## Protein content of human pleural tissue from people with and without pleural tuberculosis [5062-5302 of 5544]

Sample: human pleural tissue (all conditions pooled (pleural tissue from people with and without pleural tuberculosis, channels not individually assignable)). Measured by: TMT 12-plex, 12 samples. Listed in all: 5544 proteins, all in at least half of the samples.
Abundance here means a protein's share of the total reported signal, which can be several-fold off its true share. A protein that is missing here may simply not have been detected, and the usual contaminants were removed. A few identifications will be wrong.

{"rank": 5062, "symbol": "TCL1A", "accession": "P56279", "abundance (ppm)": 22}
{"rank": 5063, "symbol": "TNFAIP6", "accession": "P98066", "abundance (ppm)": 22}
{"rank": 5064, "symbol": "EDEM3", "accession": "Q9BZQ6", "abundance (ppm)": 22}
{"rank": 5065, "symbol": "TOP3B", "accession": "O95985", "abundance (ppm)": 22}
{"rank": 5066, "symbol": "SEC14L1", "accession": "Q92503", "abundance (ppm)": 22}
{"rank": 5067, "symbol": "PIP5K1A", "accession": "Q99755", "abundance (ppm)": 22}
{"rank": 5068, "symbol": "DENND2B", "accession": "P78524", "abundance (ppm)": 22}
{"rank": 5069, "symbol": "PAM", "accession": "P19021", "abundance (ppm)": 22}
{"rank": 5070, "symbol": "ECM2", "accession": "O94769", "abundance (ppm)": 22}
{"rank": 5071, "symbol": "ATP13A3", "accession": "Q9H7F0", "abundance (ppm)": 22}
{"rank": 5072, "symbol": "UCHL3", "accession": "P15374", "abundance (ppm)": 22}
{"rank": 5073, "symbol": "SOD3", "accession": "P08294", "abundance (ppm)": 22}
{"rank": 5074, "symbol": "RBBP7", "accession": "Q16576", "abundance (ppm)": 21}
{"rank": 5075, "symbol": "FMNL3", "accession": "Q8IVF7", "abundance (ppm)": 21}
{"rank": 5076, "symbol": "DGUOK", "accession": "Q16854", "abundance (ppm)": 21}
{"rank": 5077, "symbol": "POLR1E", "accession": "Q9GZS1", "abundance (ppm)": 21}
{"rank": 5078, "symbol": "ZNF740", "accession": "Q8NDX6", "abundance (ppm)": 21}
{"rank": 5079, "symbol": "XXYLT1", "accession": "Q8NBI6", "abundance (ppm)": 21}
{"rank": 5080, "symbol": "RRP8", "accession": "O43159", "abundance (ppm)": 21}
{"rank": 5081, "symbol": "PRAM1", "accession": "Q96QH2", "abundance (ppm)": 21}
{"rank": 5082, "symbol": "CCS", "accession": "O14618", "abundance (ppm)": 21}
{"rank": 5083, "symbol": "ROGDI", "accession": "Q9GZN7", "abundance (ppm)": 21}
{"rank": 5084, "symbol": "RINT1", "accession": "Q6NUQ1", "abundance (ppm)": 21}
{"rank": 5085, "symbol": "ZNF609", "accession": "O15014", "abundance (ppm)": 21}
{"rank": 5086, "symbol": "CTDSPL2", "accession": "Q05D32", "abundance (ppm)": 21}
{"rank": 5087, "symbol": "TFPI", "accession": "P10646", "abundance (ppm)": 21}
{"rank": 5088, "symbol": "SLC25A51", "accession": "Q9H1U9", "abundance (ppm)": 21}
{"rank": 5089, "symbol": "CADPS2", "accession": "Q86UW7", "abundance (ppm)": 21}
{"rank": 5090, "symbol": "HAVCR2", "accession": "Q8TDQ0", "abundance (ppm)": 21}
{"rank": 5091, "symbol": "PODXL", "accession": "O00592", "abundance (ppm)": 21}
{"rank": 5092, "symbol": "GSK3A", "accession": "P49840", "abundance (ppm)": 21}
{"rank": 5093, "symbol": "BAK1", "accession": "Q16611", "abundance (ppm)": 21}
{"rank": 5094, "symbol": "TPBG", "accession": "Q13641", "abundance (ppm)": 21}
{"rank": 5095, "symbol": "CLEC5A", "accession": "Q9NY25", "abundance (ppm)": 21}
{"rank": 5096, "symbol": "BICC1", "accession": "Q9H694", "abundance (ppm)": 21}
{"rank": 5097, "symbol": "TRIM65", "accession": "Q6PJ69", "abundance (ppm)": 21}
{"rank": 5098, "symbol": "ATP13A2", "accession": "Q9NQ11", "abundance (ppm)": 21}
{"rank": 5099, "symbol": "SMG9", "accession": "Q9H0W8", "abundance (ppm)": 21}
{"rank": 5100, "symbol": "DDX59", "accession": "Q5T1V6", "abundance (ppm)": 21}
{"rank": 5101, "symbol": "OCIAD1", "accession": "Q9NX40", "abundance (ppm)": 21}
{"rank": 5102, "symbol": "SNX14", "accession": "Q9Y5W7", "abundance (ppm)": 21}
{"rank": 5103, "symbol": "FGGY", "accession": "Q96C11", "abundance (ppm)": 21}
{"rank": 5104, "symbol": "AKT1S1", "accession": "Q96B36", "abundance (ppm)": 21}
{"rank": 5105, "symbol": "PIP4P1", "accession": "Q86T03", "abundance (ppm)": 21}
{"rank": 5106, "symbol": "TMEM131L", "accession": "A2VDJ0", "abundance (ppm)": 21}
{"rank": 5107, "symbol": "CMA1", "accession": "P23946", "abundance (ppm)": 21}
{"rank": 5108, "symbol": "RIPOR2", "accession": "Q9Y4F9", "abundance (ppm)": 20}
{"rank": 5109, "symbol": "PRAG1", "accession": "Q86YV5", "abundance (ppm)": 20}
{"rank": 5110, "symbol": "PRPS1", "accession": "P60891", "abundance (ppm)": 20}
{"rank": 5111, "symbol": "CCL5", "accession": "P13501", "abundance (ppm)": 20}
{"rank": 5112, "symbol": "SUDS3", "accession": "Q9H7L9", "abundance (ppm)": 20}
{"rank": 5113, "symbol": "TNFAIP3", "accession": "P21580", "abundance (ppm)": 20}
{"rank": 5114, "symbol": "MCM3AP", "accession": "O60318", "abundance (ppm)": 20}
{"rank": 5115, "symbol": "PTRHD1", "accession": "Q6GMV3", "abundance (ppm)": 20}
{"rank": 5116, "symbol": "RPS4Y1", "accession": "P22090", "abundance (ppm)": 20}
{"rank": 5117, "symbol": "MAP3K4", "accession": "Q9Y6R4", "abundance (ppm)": 20}
{"rank": 5118, "symbol": "RRS1", "accession": "Q15050", "abundance (ppm)": 20}
{"rank": 5119, "symbol": "MRPL27", "accession": "Q9P0M9", "abundance (ppm)": 20}
{"rank": 5120, "symbol": "NSMCE4A", "accession": "Q9NXX6", "abundance (ppm)": 20}
{"rank": 5121, "symbol": "CCPG1", "accession": "Q9ULG6", "abundance (ppm)": 20}
{"rank": 5122, "symbol": "DAP", "accession": "P51397", "abundance (ppm)": 20}
{"rank": 5123, "symbol": "TUBA3D", "accession": "P0DPH8", "abundance (ppm)": 20}
{"rank": 5124, "symbol": "IWS1", "accession": "Q96ST2", "abundance (ppm)": 20}
{"rank": 5125, "symbol": "MSRB2", "accession": "Q9Y3D2", "abundance (ppm)": 20}
{"rank": 5126, "symbol": "E2F4", "accession": "Q16254", "abundance (ppm)": 20}
{"rank": 5127, "symbol": "APP", "accession": "P05067", "abundance (ppm)": 20}
{"rank": 5128, "symbol": "STAT5B", "accession": "P51692", "abundance (ppm)": 20}
{"rank": 5129, "symbol": "HAT1", "accession": "O14929", "abundance (ppm)": 20}
{"rank": 5130, "symbol": "RIOK3", "accession": "O14730", "abundance (ppm)": 20}
{"rank": 5131, "symbol": "C8orf82", "accession": "Q6P1X6", "abundance (ppm)": 20}
{"rank": 5132, "symbol": "ELF1", "accession": "P32519", "abundance (ppm)": 20}
{"rank": 5133, "symbol": "DUSP23", "accession": "Q9BVJ7", "abundance (ppm)": 20}
{"rank": 5134, "symbol": "GPALPP1", "accession": "Q8IXQ4", "abundance (ppm)": 20}
{"rank": 5135, "symbol": "COPE", "accession": "O14579", "abundance (ppm)": 20}
{"rank": 5136, "symbol": "SACS", "accession": "Q9NZJ4", "abundance (ppm)": 20}
{"rank": 5137, "symbol": "POLR1A", "accession": "O95602", "abundance (ppm)": 20}
{"rank": 5138, "symbol": "HPF1", "accession": "Q9NWY4", "abundance (ppm)": 20}
{"rank": 5139, "symbol": "NSUN5", "accession": "Q96P11", "abundance (ppm)": 20}
{"rank": 5140, "symbol": "PIKFYVE", "accession": "Q9Y2I7", "abundance (ppm)": 20}
{"rank": 5141, "symbol": "FASTKD5", "accession": "Q7L8L6", "abundance (ppm)": 20}
{"rank": 5142, "symbol": "VARS2", "accession": "Q5ST30", "abundance (ppm)": 20}
{"rank": 5143, "symbol": "SRD5A3", "accession": "Q9H8P0", "abundance (ppm)": 20}
{"rank": 5144, "symbol": "FAM120B", "accession": "Q96EK7", "abundance (ppm)": 20}
{"rank": 5145, "symbol": "TERF2", "accession": "Q15554", "abundance (ppm)": 20}
{"rank": 5146, "symbol": "HELZ", "accession": "P42694", "abundance (ppm)": 20}
{"rank": 5147, "symbol": "RBM42", "accession": "Q9BTD8", "abundance (ppm)": 20}
{"rank": 5148, "symbol": "GATAD2B", "accession": "Q8WXI9", "abundance (ppm)": 20}
{"rank": 5149, "symbol": "IRAG1", "accession": "Q9Y6F6", "abundance (ppm)": 20}
{"rank": 5150, "symbol": "SCRN3", "accession": "Q0VDG4", "abundance (ppm)": 19}
{"rank": 5151, "symbol": "FAR1", "accession": "Q8WVX9", "abundance (ppm)": 19}
{"rank": 5152, "symbol": "CADM3", "accession": "Q8N126", "abundance (ppm)": 19}
{"rank": 5153, "symbol": "AFF4", "accession": "Q9UHB7", "abundance (ppm)": 19}
{"rank": 5154, "symbol": "LPGAT1", "accession": "Q92604", "abundance (ppm)": 19}
{"rank": 5155, "symbol": "GPC1", "accession": "P35052", "abundance (ppm)": 19}
{"rank": 5156, "symbol": "ADAMTS1", "accession": "Q9UHI8", "abundance (ppm)": 19}
{"rank": 5157, "symbol": "SLC29A1", "accession": "Q99808", "abundance (ppm)": 19}
{"rank": 5158, "symbol": "SLC25A25", "accession": "Q6KCM7", "abundance (ppm)": 19}
{"rank": 5159, "symbol": "DHRS3", "accession": "O75911", "abundance (ppm)": 19}
{"rank": 5160, "symbol": "CEP131", "accession": "Q9UPN4", "abundance (ppm)": 19}
{"rank": 5161, "symbol": "GALNT6", "accession": "Q8NCL4", "abundance (ppm)": 19}
{"rank": 5162, "symbol": "CNDP1", "accession": "Q96KN2", "abundance (ppm)": 19}
{"rank": 5163, "symbol": "ALDH1A2", "accession": "O94788", "abundance (ppm)": 19}
{"rank": 5164, "symbol": "SNX4", "accession": "O95219", "abundance (ppm)": 19}
{"rank": 5165, "symbol": "SSC5D", "accession": "A1L4H1", "abundance (ppm)": 19}
{"rank": 5166, "symbol": "KAT7", "accession": "O95251", "abundance (ppm)": 19}
{"rank": 5167, "symbol": "CSF2RA", "accession": "P15509", "abundance (ppm)": 19}
{"rank": 5168, "symbol": "ZSWIM8", "accession": "A7E2V4", "abundance (ppm)": 19}
{"rank": 5169, "symbol": "CCDC51", "accession": "Q96ER9", "abundance (ppm)": 19}
{"rank": 5170, "symbol": "GTF2F1", "accession": "P35269", "abundance (ppm)": 19}
{"rank": 5171, "symbol": "INTS4", "accession": "Q96HW7", "abundance (ppm)": 19}
{"rank": 5172, "symbol": "PSMG2", "accession": "Q969U7", "abundance (ppm)": 19}
{"rank": 5173, "symbol": "PRMT9", "accession": "Q6P2P2", "abundance (ppm)": 19}
{"rank": 5174, "symbol": "IGLC7", "accession": "A0M8Q6", "abundance (ppm)": 19}
{"rank": 5175, "symbol": "KGD4", "accession": "P82909", "abundance (ppm)": 19}
{"rank": 5176, "symbol": "SHKBP1", "accession": "Q8TBC3", "abundance (ppm)": 19}
{"rank": 5177, "symbol": "COMMD3", "accession": "Q9UBI1", "abundance (ppm)": 19}
{"rank": 5178, "symbol": "HMCN1", "accession": "Q96RW7", "abundance (ppm)": 19}
{"rank": 5179, "symbol": "NDUFA13", "accession": "Q9P0J0", "abundance (ppm)": 19}
{"rank": 5180, "symbol": "CHLSN", "accession": "Q9BRJ6", "abundance (ppm)": 19}
{"rank": 5181, "symbol": "NAA30", "accession": "Q147X3", "abundance (ppm)": 19}
{"rank": 5182, "symbol": "GORAB", "accession": "Q5T7V8", "abundance (ppm)": 19}
{"rank": 5183, "symbol": "NOL8", "accession": "Q76FK4", "abundance (ppm)": 19}
{"rank": 5184, "symbol": "MZB1", "accession": "Q8WU39", "abundance (ppm)": 19}
{"rank": 5185, "symbol": "FOXO3", "accession": "O43524", "abundance (ppm)": 19}
{"rank": 5186, "symbol": "ECSIT", "accession": "Q9BQ95", "abundance (ppm)": 19}
{"rank": 5187, "symbol": "MMP19", "accession": "Q99542", "abundance (ppm)": 19}
{"rank": 5188, "symbol": "NPNT", "accession": "Q6UXI9", "abundance (ppm)": 19}
{"rank": 5189, "symbol": "MRPS7", "accession": "Q9Y2R9", "abundance (ppm)": 18}
{"rank": 5190, "symbol": "ARID4A", "accession": "P29374", "abundance (ppm)": 18}
{"rank": 5191, "symbol": "CLEC4A", "accession": "Q9UMR7", "abundance (ppm)": 18}
{"rank": 5192, "symbol": "SIGLEC9", "accession": "Q9Y336", "abundance (ppm)": 18}
{"rank": 5193, "symbol": "AP4E1", "accession": "Q9UPM8", "abundance (ppm)": 18}
{"rank": 5194, "symbol": "SYNGR2", "accession": "O43760", "abundance (ppm)": 18}
{"rank": 5195, "symbol": "AADAC", "accession": "P22760", "abundance (ppm)": 18}
{"rank": 5196, "symbol": "ACP5", "accession": "P13686", "abundance (ppm)": 18}
{"rank": 5197, "symbol": "LYAR", "accession": "Q9NX58", "abundance (ppm)": 18}
{"rank": 5198, "symbol": "DOLK", "accession": "Q9UPQ8", "abundance (ppm)": 18}
{"rank": 5199, "symbol": "EPN2", "accession": "O95208", "abundance (ppm)": 18}
{"rank": 5200, "symbol": "CD53", "accession": "P19397", "abundance (ppm)": 18}
{"rank": 5201, "symbol": "PLD2", "accession": "O14939", "abundance (ppm)": 18}
{"rank": 5202, "symbol": "HYPK", "accession": "Q9NX55", "abundance (ppm)": 18}
{"rank": 5203, "symbol": "SULF2", "accession": "Q8IWU5", "abundance (ppm)": 18}
{"rank": 5204, "symbol": "BORCS5", "accession": "Q969J3", "abundance (ppm)": 18}
{"rank": 5205, "symbol": "BCR", "accession": "P11274", "abundance (ppm)": 18}
{"rank": 5206, "symbol": "WBP4", "accession": "O75554", "abundance (ppm)": 18}
{"rank": 5207, "symbol": "ICAM3", "accession": "P32942", "abundance (ppm)": 18}
{"rank": 5208, "symbol": "ADAM12", "accession": "O43184", "abundance (ppm)": 18}
{"rank": 5209, "symbol": "ASPSCR1", "accession": "Q9BZE9", "abundance (ppm)": 18}
{"rank": 5210, "symbol": "TMEM50A", "accession": "O95807", "abundance (ppm)": 18}
{"rank": 5211, "symbol": "NMNAT3", "accession": "Q96T66", "abundance (ppm)": 18}
{"rank": 5212, "symbol": "LY96", "accession": "Q9Y6Y9", "abundance (ppm)": 18}
{"rank": 5213, "symbol": "KDELR2", "accession": "P33947", "abundance (ppm)": 18}
{"rank": 5214, "symbol": "PEX19", "accession": "P40855", "abundance (ppm)": 18}
{"rank": 5215, "symbol": "WIPI1", "accession": "Q5MNZ9", "abundance (ppm)": 18}
{"rank": 5216, "symbol": "KTI12", "accession": "Q96EK9", "abundance (ppm)": 18}
{"rank": 5217, "symbol": "COMMD1", "accession": "Q8N668", "abundance (ppm)": 18}
{"rank": 5218, "symbol": "DCAF11", "accession": "Q8TEB1", "abundance (ppm)": 18}
{"rank": 5219, "symbol": "NQO1", "accession": "P15559", "abundance (ppm)": 17}
{"rank": 5220, "symbol": "ARMC6", "accession": "Q6NXE6", "abundance (ppm)": 17}
{"rank": 5221, "symbol": "ZMYM4", "accession": "Q5VZL5", "abundance (ppm)": 17}
{"rank": 5222, "symbol": "VAT1L", "accession": "Q9HCJ6", "abundance (ppm)": 17}
{"rank": 5223, "symbol": "SPI1", "accession": "P17947", "abundance (ppm)": 17}
{"rank": 5224, "symbol": "SP140L", "accession": "Q9H930", "abundance (ppm)": 17}
{"rank": 5225, "symbol": "EIF4EBP1", "accession": "Q13541", "abundance (ppm)": 17}
{"rank": 5226, "symbol": "PPIG", "accession": "Q13427", "abundance (ppm)": 17}
{"rank": 5227, "symbol": "ANKIB1", "accession": "Q9P2G1", "abundance (ppm)": 17}
{"rank": 5228, "symbol": "CHMP6", "accession": "Q96FZ7", "abundance (ppm)": 17}
{"rank": 5229, "symbol": "EXOSC8", "accession": "Q96B26", "abundance (ppm)": 17}
{"rank": 5230, "symbol": "CARD8", "accession": "Q9Y2G2", "abundance (ppm)": 17}
{"rank": 5231, "symbol": "DHX57", "accession": "Q6P158", "abundance (ppm)": 17}
{"rank": 5232, "symbol": "PRG3", "accession": "Q9Y2Y8", "abundance (ppm)": 17}
{"rank": 5233, "symbol": "KIDINS220", "accession": "Q9ULH0", "abundance (ppm)": 17}
{"rank": 5234, "symbol": "ENDOD1", "accession": "O94919", "abundance (ppm)": 17}
{"rank": 5235, "symbol": "RAP1GAP2", "accession": "Q684P5", "abundance (ppm)": 17}
{"rank": 5236, "symbol": "METTL26", "accession": "Q96S19", "abundance (ppm)": 17}
{"rank": 5237, "symbol": "NUDT4", "accession": "Q9NZJ9", "abundance (ppm)": 17}
{"rank": 5238, "symbol": "RBFA", "accession": "Q8N0V3", "abundance (ppm)": 17}
{"rank": 5239, "symbol": "SENP1", "accession": "Q9P0U3", "abundance (ppm)": 17}
{"rank": 5240, "symbol": "SIRT5", "accession": "Q9NXA8", "abundance (ppm)": 17}
{"rank": 5241, "symbol": "GBA2", "accession": "Q9HCG7", "abundance (ppm)": 17}
{"rank": 5242, "symbol": "SNRNP27", "accession": "Q8WVK2", "abundance (ppm)": 17}
{"rank": 5243, "symbol": "ZC3H4", "accession": "Q9UPT8", "abundance (ppm)": 17}
{"rank": 5244, "symbol": "DDX60L", "accession": "Q5H9U9", "abundance (ppm)": 17}
{"rank": 5245, "symbol": "RWDD1", "accession": "Q9H446", "abundance (ppm)": 17}
{"rank": 5246, "symbol": "BSDC1", "accession": "Q9NW68", "abundance (ppm)": 17}
{"rank": 5247, "symbol": "DENND11", "accession": "A4D1U4", "abundance (ppm)": 17}
{"rank": 5248, "symbol": "TREM1", "accession": "Q9NP99", "abundance (ppm)": 17}
{"rank": 5249, "symbol": "ORC2", "accession": "Q13416", "abundance (ppm)": 17}
{"rank": 5250, "symbol": "ATAD3B", "accession": "Q5T9A4", "abundance (ppm)": 17}
{"rank": 5251, "symbol": "TNIK", "accession": "Q9UKE5", "abundance (ppm)": 17}
{"rank": 5252, "symbol": "THTPA", "accession": "Q9BU02", "abundance (ppm)": 17}
{"rank": 5253, "symbol": "ZFX", "accession": "P17010", "abundance (ppm)": 17}
{"rank": 5254, "symbol": "SRCAP", "accession": "Q6ZRS2", "abundance (ppm)": 17}
{"rank": 5255, "symbol": "CBLB", "accession": "Q13191", "abundance (ppm)": 17}
{"rank": 5256, "symbol": "CPSF4", "accession": "O95639", "abundance (ppm)": 16}
{"rank": 5257, "symbol": "EPG5", "accession": "Q9HCE0", "abundance (ppm)": 16}
{"rank": 5258, "symbol": "KNTC1", "accession": "P50748", "abundance (ppm)": 16}
{"rank": 5259, "symbol": "BLOC1S3", "accession": "Q6QNY0", "abundance (ppm)": 16}
{"rank": 5260, "symbol": "ANKRD28", "accession": "O15084", "abundance (ppm)": 16}
{"rank": 5261, "symbol": "BORCS6", "accession": "Q96GS4", "abundance (ppm)": 16}
{"rank": 5262, "symbol": "NLE1", "accession": "Q9NVX2", "abundance (ppm)": 16}
{"rank": 5263, "symbol": "CLIC3", "accession": "O95833", "abundance (ppm)": 16}
{"rank": 5264, "symbol": "CHPF2", "accession": "Q9P2E5", "abundance (ppm)": 16}
{"rank": 5265, "symbol": "NAA38", "accession": "Q9BRA0", "abundance (ppm)": 16}
{"rank": 5266, "symbol": "CYB5R2", "accession": "Q6BCY4", "abundance (ppm)": 16}
{"rank": 5267, "symbol": "ASAP3", "accession": "Q8TDY4", "abundance (ppm)": 16}
{"rank": 5268, "symbol": "HLA-DPA1", "accession": "P20036", "abundance (ppm)": 16}
{"rank": 5269, "symbol": "IGHV3-38", "accession": "A0A0C4DH36", "abundance (ppm)": 16}
{"rank": 5270, "symbol": "ERBB2", "accession": "P04626", "abundance (ppm)": 16}
{"rank": 5271, "symbol": "GAS6", "accession": "Q14393", "abundance (ppm)": 16}
{"rank": 5272, "symbol": "XYLB", "accession": "O75191", "abundance (ppm)": 16}
{"rank": 5273, "symbol": "FBXO4", "accession": "Q9UKT5", "abundance (ppm)": 16}
{"rank": 5274, "symbol": "AKAP8", "accession": "O43823", "abundance (ppm)": 16}
{"rank": 5275, "symbol": "HEPH", "accession": "Q9BQS7", "abundance (ppm)": 16}
{"rank": 5276, "symbol": "CGNL1", "accession": "Q0VF96", "abundance (ppm)": 16}
{"rank": 5277, "symbol": "NTMT1", "accession": "Q9BV86", "abundance (ppm)": 16}
{"rank": 5278, "symbol": "LAMTOR1", "accession": "Q6IAA8", "abundance (ppm)": 16}
{"rank": 5279, "symbol": "PRXL2B", "accession": "Q8TBF2", "abundance (ppm)": 16}
{"rank": 5280, "symbol": "BRD9", "accession": "Q9H8M2", "abundance (ppm)": 16}
{"rank": 5281, "symbol": "QSOX2", "accession": "Q6ZRP7", "abundance (ppm)": 16}
{"rank": 5282, "symbol": "MME", "accession": "P08473", "abundance (ppm)": 16}
{"rank": 5283, "symbol": "SLC27A1", "accession": "Q6PCB7", "abundance (ppm)": 16}
{"rank": 5284, "symbol": "SEC14L4", "accession": "Q9UDX3", "abundance (ppm)": 16}
{"rank": 5285, "symbol": "PHAX", "accession": "Q9H814", "abundance (ppm)": 16}
{"rank": 5286, "symbol": "COL21A1", "accession": "Q96P44", "abundance (ppm)": 16}
{"rank": 5287, "symbol": "PIK3CA", "accession": "P42336", "abundance (ppm)": 16}
{"rank": 5288, "symbol": "ABHD13", "accession": "Q7L211", "abundance (ppm)": 16}
{"rank": 5289, "symbol": "EXD2", "accession": "Q9NVH0", "abundance (ppm)": 16}
{"rank": 5290, "symbol": "KNOP1", "accession": "Q1ED39", "abundance (ppm)": 16}
{"rank": 5291, "symbol": "CD200", "accession": "P41217", "abundance (ppm)": 16}
{"rank": 5292, "symbol": "HUS1", "accession": "O60921", "abundance (ppm)": 15}
{"rank": 5293, "symbol": "SUMO1", "accession": "P63165", "abundance (ppm)": 15}
{"rank": 5294, "symbol": "TMEM176B", "accession": "Q3YBM2", "abundance (ppm)": 15}
{"rank": 5295, "symbol": "TFCP2", "accession": "Q12800", "abundance (ppm)": 15}
{"rank": 5296, "symbol": "NAGPA", "accession": "Q9UK23", "abundance (ppm)": 15}
{"rank": 5297, "symbol": "SSNA1", "accession": "O43805", "abundance (ppm)": 15}
{"rank": 5298, "symbol": "ZNF830", "accession": "Q96NB3", "abundance (ppm)": 15}
{"rank": 5299, "symbol": "PARG", "accession": "Q86W56", "abundance (ppm)": 15}
{"rank": 5300, "symbol": "POF1B", "accession": "Q8WVV4", "abundance (ppm)": 15}
{"rank": 5301, "symbol": "TRAPPC5", "accession": "Q8IUR0", "abundance (ppm)": 15}
{"rank": 5302, "symbol": "SMAP", "accession": "O00193", "abundance (ppm)": 15}